# NMT2 Glycylpeptide N-tetradecanoyltransferase 2, Homo sapiens (entries 1 to 192 of 384)

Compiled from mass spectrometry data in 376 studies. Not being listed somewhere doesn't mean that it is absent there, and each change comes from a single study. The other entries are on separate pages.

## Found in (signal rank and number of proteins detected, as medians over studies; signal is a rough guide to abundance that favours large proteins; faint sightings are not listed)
- renal proximal tubular epithelial cells; no. 890 of 7500 (1 study)
- renal proximal tubular epithelial cells (Homo sapiens with BK polyomavirus); no. 920 of 7500 (1 study)
- urothelial cells (Homo sapiens with BK polyomavirus); no. 1200 of 7500 (1 study)
- urothelial cells; no. 1200 of 7500 (1 study)
- colorectal cancer organoids; no. 1100 of 6400 (1 study)
- iPSC-derived macrophages; no. 1600 of 9100 (1 study)
- RPE1 cells; no. 1200 of 5100 (2 studies, 690 to 1800)
- LM2 cells; no. 1500 of 7400 (1 study)
- soleus muscle; no. 1400 of 5800 (1 study)
- HUVEC; no. 1600 of 6300 (6 studies, 930 to 4300)
- articular chondrocytes; no. 1800 of 7200 (1 study)
- urine; no. 1000 of 2300 (1 study)
- naive T cells; no. 1600 of 5400 (1 study)
- fibroblasts (Homo sapiens with Murine respirovirus); no. 1900 of 7300 (1 study)
- osteoblasts; no. 1900 of 7100 (1 study)
- testis; no. 1700 of 5700 (1 study)
- SNU-423 cells; no. 1900 of 6600 (1 study)
- HT-29 cells; no. 2200 of 9100 (3 studies, 1900 to 4800)
- kidney tubular epithelial cells; no. 2200 of 9200 (1 study)
- BT-474 cells; no. 2000 of 7300 (2 studies, 1900 to 2100)
- skin fibroblasts; no. 1800 of 5700 (3 studies, 1700 to 2800)
- fibroblasts (Homo sapiens with human cytomegalovirus); no. 1900 of 6600 (1 study)
- iPSC-derived retinal pigment epithelium; no. 2200 of 7600 (1 study)
- melanoma; no. 1700 of 4800 (1 study)
- cancer-associated fibroblasts; no. 2000 of 6700 (2 studies, 1900 to 2200)
- DU145 cells; no. 2000 of 6000 (1 study)
- regulatory T cells; no. 1400 of 3100 (1 study)
- conventional CD4+ T cells; no. 1400 of 3000 (1 study)
- cultured adipocytes; no. 2000 of 6000 (1 study)
- ARPE-19 cells; no. 2400 of 8300 (1 study)
- bone marrow mesenchymal stem cells; no. 2000 of 5500 (2 studies, 720 to 3300)
- cartilage chondrocytes; no. 1500 of 3100 (1 study)
- SH-SY5Y cells; no. 2700 of 9400 (5 studies, 2000 to 4800)
- HaCaT cells; no. 2500 of 8100 (2 studies, 2200 to 2700)
- CD4+CCR6+ T cells; no. 1900 of 5000 (1 study)
- HFFF2 cells; no. 2300 of 6700 (1 study)
- NCI-H2030 cells; no. 2200 of 6200 (1 study)
- HFFF-TERT fibroblasts; no. 2300 of 6900 (2 studies, 2100 to 2500)
- CD3+ T cells; no. 1600 of 3100 (1 study)
- HFFF-TERT fibroblasts (Homo sapiens with Vaccinia virus); no. 2300 of 6900 (2 studies, 2200 to 2500)
- brain; no. 2100 of 5500 (2 studies, 1700 to 2400)
- memory T cells; no. 2100 of 5500 (1 study)
- blood outgrowth endothelial cells; no. 2600 of 8300 (1 study)
- skin tumor; no. 2300 of 6500 (1 study)
- BT-549 cells; no. 2300 of 6100 (2 studies, 1800 to 2700)
- skin mast cells; no. 1600 of 2900 (1 study)
- lung microvascular endothelial cells; no. 2000 of 4600 (1 study)
- ES-2 cells; no. 2100 of 4800 (1 study)
- ECRF24 cells; no. 1700 of 3300 (1 study)
- Hs 578T cells; no. 2200 of 5500 (1 study)
- foreskin fibroblasts; no. 2600 of 7200 (1 study)
- HFFF2 cells (Homo sapiens with Human betaherpesvirus 5); no. 2500 of 6800 (1 study)
- mesenchymal stem cells; no. 2600 of 7500 (1 study)
- cerebral organoids; no. 2700 of 7500 (3 studies, 1800 to 4000)
- choroid plexus organoids; no. 2400 of 6300 (1 study)
- adipose tissue mast cells; no. 1700 of 3000 (1 study)
- iPSC-derived neuronal cells; no. 2700 of 7600 (1 study)
- endothelial colony forming cells; no. 2800 of 8300 (1 study)
- aortic endothelial cells; no. 2400 of 6100 (2 studies, 1600 to 3300)
- endothelial cells; no. 2100 of 4300 (1 study)
- SNU-387 cells; no. 2500 of 6300 (2 studies, 1600 to 3400)
- iPSC-derived neural cells; no. 2900 of 8300 (1 study)
- kidney endothelial cells; no. 2900 of 8500 (1 study)
- KGN cells; no. 2000 of 4100 (3 studies, 2000 to 3200)
- fibroblasts; no. 2600 of 6800 (3 studies, 1900 to 2900)
- cortical organoids; no. 2200 of 4700 (2 studies, 2100 to 2300)
- NCI-H1975 cells; no. 2900 of 7900 (1 study)
- umbilical vein endothelial cells; no. 2500 of 5900 (3 studies, 1900 to 2600)
- 1BR3-hTERT cells; no. 2800 of 7400 (1 study)
- HaCaT cells (Homo sapiens with Human alphaherpesvirus 1); no. 2600 of 6600 (1 study)
- visceral adipose tissue; no. 1500 of 2300 (1 study)
- SUM159PT cells; no. 2600 of 6400 (3 studies, 2400 to 2900)
- valve interstitial cells; no. 2900 of 7600 (1 study)
- MIA PaCa-2 cells; no. 2600 of 6100 (6 studies, 2100 to 4500)
- lung endothelial cells; no. 3100 of 8500 (1 study)
- SaOS-2 cells; no. 2800 of 7000 (1 study)
- intrahepatic cholangiocarcinoma cell lines; no. 1700 of 2700 (1 study)
- MOLT-4 cells; no. 2600 of 6100 (1 study)
- midbrain organoids; no. 2700 of 6300 (1 study)
- CD8+ T cell clones; no. 1800 of 2800 (1 study)
- VCaP cells; no. 2800 of 7100 (1 study)
- cancer cell lines; no. 2800 of 6600 (1 study)
- pancreatic cancer cells; no. 2900 of 7000 (2 studies, 1700 to 4000)
- MRC-5 cells; no. 2700 of 5900 (1 study)
- pericytes; no. 2800 of 6500 (1 study)
- GSC456 glioblastoma stem cells; no. 2900 of 7000 (1 study)
- giant cell tumor of bone cells; no. 3000 of 7000 (1 study)
- iPSC-derived midbrain progenitor cells; no. 2900 of 6700 (1 study)
- ovarian clear cell carcinoma cells; no. 2800 of 6100 (1 study)
- iPSC-derived endothelial cells; no. 2900 of 6700 (1 study)
- MDA-MB-231 cells; no. 2700 of 5900 (19 studies, middle half 2400 to 3100)
- subcutaneous adipose tissue; no. 2500 of 4800 (2 studies, 2200 to 2800)
- hTERT RPE-1 cells; no. 3200 of 7800 (2 studies, 3000 to 3400)
- dermal lymphatic endothelial cells; no. 2500 of 4600 (1 study)
- SW1990 cells; no. 3000 of 7000 (1 study)
- brain endothelial cells; no. 3300 of 8500 (1 study)
- HT-1080 cells; no. 3400 of 8500 (2 studies, 3200 to 3500)
- MRC-5 cells (Homo sapiens with Simian adenovirus Y25 with Severe acute respiratory syndrome coronavirus 2); no. 2800 of 5900 (1 study)
- CD8+ CAR-T cells; no. 2900 of 6400 (1 study)
- cardiac endothelial cells; no. 3400 of 8400 (1 study)
- diffuse intrinsic pontine glioma cells; no. 2400 of 4100 (1 study)
- T cells; no. 2500 of 4700 (2 studies, 2200 to 2800)
- HFFF-TERT fibroblasts (Homo sapiens with human cytomegalovirus); no. 2800 of 5800 (1 study)
- U2OS cells; no. 3200 of 7600 (7 studies, 2000 to 5400)
- dermal microvascular endothelial cells; no. 3000 of 6700 (2 studies, 1300 to 4700)
- induced neurons; no. 3300 of 7600 (3 studies, 2700 to 3900)
- AsPC-1 cells; no. 3100 of 6700 (1 study)
- osteosarcoma cells; no. 3100 of 7100 (1 study)
- mesangial cells; no. 3100 of 6800 (1 study)
- iPSC-derived dopaminergic neurons; no. 3500 of 8800 (1 study)
- luminal progenitor cells; no. 2900 of 5800 (1 study)
- meibomian gland carcinoma cells; no. 2300 of 3800 (1 study)
- KM12L4a cells; no. 2800 of 5600 (1 study)
- coronary artery smooth muscle cells; no. 2300 of 3700 (2 studies)
- glioblastoma primary cells; no. 2100 of 3200 (1 study)
- peripheral blood mononuclear cells; no. 3000 of 6300 (3 studies, 2900 to 3400)
- U937 cells; no. 2800 of 5200 (2 studies, 2000 to 3600)
- medulloblastoma tumor; no. 3500 of 8300 (1 study)
- HLE-B3 cells; no. 2600 of 4600 (1 study)
- dental pulp stem cells; no. 2600 of 4400 (1 study)
- C-28/I2 cells; no. 2400 of 3800 (1 study)
- HFFF-TERT fibroblasts (Homo sapiens with Human betaherpesvirus 5); no. 3300 of 7000 (2 studies, 2700 to 3900)
- skin; no. 2800 of 5200 (1 study)
- DLD-1 cells; no. 3800 of 9300 (2 studies, 2000 to 5600)
- GAMG cells; no. 3300 of 7000 (2 studies, 2600 to 4100)
- liver endothelial cells; no. 3700 of 8400 (1 study)
- iPSC-derived astrocytes; no. 3300 of 6800 (2 studies, 2300 to 4300)
- OECM-1 cells; no. 3300 of 6700 (1 study)
- embryoid bodies; no. 3400 of 7200 (1 study)
- pericytes (Homo sapiens with Human immunodeficiency virus 1 with Severe acute respiratory syndrome coronavirus 2); no. 3200 of 6500 (1 study)
- pericytes (Homo sapiens with Severe acute respiratory syndrome coronavirus 2); no. 3300 of 6500 (1 study)
- A549 cells (Homo sapiens with Simian adenovirus Y25 with Severe acute respiratory syndrome coronavirus 2); no. 3200 of 6400 (1 study)
- liver; no. 3400 of 6900 (2 studies, 3100 to 3600)
- ACHN cells; no. 2400 of 3400 (1 study)
- intestinal organoid monolayers (Homo sapiens with microbial community); no. 3200 of 6300 (1 study)
- liver sinusoidal endothelial cells; no. 3400 of 6800 (1 study)
- iPSC-derived myoblasts; no. 3100 of 5700 (1 study)
- HEK293A cells; no. 2700 of 4400 (1 study)
- DAOY cells; no. 3500 of 7000 (1 study)
- dentate gyrus; no. 2900 of 4900 (1 study)
- AC16 cells (Homo sapiens with Severe acute respiratory syndrome coronavirus 2); no. 2800 of 4400 (1 study)
- brain microvascular endothelial cells; no. 3000 of 5300 (3 studies, 1900 to 3100)
- coronary artery endothelial cells; no. 2900 of 4700 (3 studies, 960 to 3100)
- LX-2 cells; no. 3600 of 7300 (2 studies, 3500 to 3700)
- embryonic stem cells; no. 4100 of 9300 (2 studies, 3000 to 5100)
- A-498 cells; no. 3600 of 7400 (1 study)
- LNCaP AI cells; no. 3500 of 6700 (1 study)
- double-positive cells; no. 3200 of 5800 (1 study)
- lung adenocarcinoma cells; no. 3600 of 7100 (2 studies, 1900 to 5300)
- H1299 cells; no. 3700 of 7500 (2 studies)
- BLM cells; no. 3700 of 7700 (1 study)
- dermal fibroblasts; no. 3300 of 6100 (4 studies, 2600 to 4300)
- HEK293T cells (Homo sapiens with Severe acute respiratory syndrome coronavirus 2); no. 3100 of 5200 (1 study)
- skin organoid epidermis; no. 3600 of 7100 (1 study)
- placenta barrier model; no. 3600 of 7000 (1 study)
- neurons; no. 3300 of 5800 (1 study)
- retinal pigment epithelium; no. 3700 of 7100 (1 study)
- U-87 MG cells; no. 3200 of 5500 (2 studies, 1600 to 4900)
- iPSC-derived astrocytes (Homo sapiens with JC polyomavirus); no. 3800 of 7600 (1 study)
- cerebral cortex; no. 3500 of 6200 (2 studies, 3200 to 3700)
- myotubes; no. 3100 of 4800 (1 study)
- medulloblastoma; no. 3900 of 7700 (2 studies, 3400 to 4300)
- synovial membrane; no. 3700 of 7000 (1 study)
- mobilized peripheral blood CD34+ cells; no. 4000 of 8300 (1 study)
- synovial fibroblasts; no. 3500 of 6000 (1 study)
- 1321N1 cells; no. 4700 of 11000 (1 study)
- liver spheroids; no. 3500 of 5900 (1 study)
- leukemic stem/progenitor cells; no. 4000 of 7800 (1 study)
- PNT1A cells; no. 3300 of 5300 (1 study)
- Hep3B2.1-7 cells; no. 3700 of 6600 (1 study)
- Jurkat cells; no. 3900 of 7500 (6 studies, 1900 to 5600)
- fibroblasts (Homo sapiens with Human betaherpesvirus 5); no. 3800 of 6900 (1 study)
- SK-OV-3 cells; no. 3200 of 4900 (1 study)
- prefrontal cortex; no. 4200 of 8500 (1 study)
- iPSC-derived neurons; no. 4100 of 8100 (3 studies, 3600 to 5200)
- brain organoids (Homo sapiens with Oropouche virus); no. 3300 of 5200 (1 study)
- breast tumor; no. 3800 of 6700 (1 study)
- metastatic pancreatic ductal adenocarcinoma tumor; no. 3900 of 7000 (1 study)
- OVCAR-8 cells; no. 3700 of 6000 (1 study)
- SW480 cells; no. 4300 of 8200 (4 studies, 1200 to 5200)
- BJ-5ta cells; no. 3800 of 6400 (1 study)
- LNCaP cells; no. 4200 of 7800 (2 studies, 3800 to 4600)
- HEK293T cells; no. 4100 of 7400 (13 studies, middle half 3300 to 4500)
- bone marrow mesenchymal stromal cells; no. 3300 of 4800 (2 studies, 2600 to 4000)
- BE(2)-C cells; no. 4100 of 7400 (1 study)
- HMy2.C1R cells; no. 4200 of 7700 (1 study)
- telencephalic organoids; no. 3700 of 5900 (1 study)
- HAP1 cells; no. 4500 of 8600 (3 studies, 3000 to 5800)
- HCT116 cells; no. 4300 of 7800 (7 studies, 3300 to 5400)
- glioblastoma cells; no. 4500 of 8700 (2 studies, 4100 to 4900)
- NALM-6 cells; no. 4400 of 8100 (1 study)
- A549 cells; no. 4200 of 7300 (12 studies, middle half 3700 to 4700)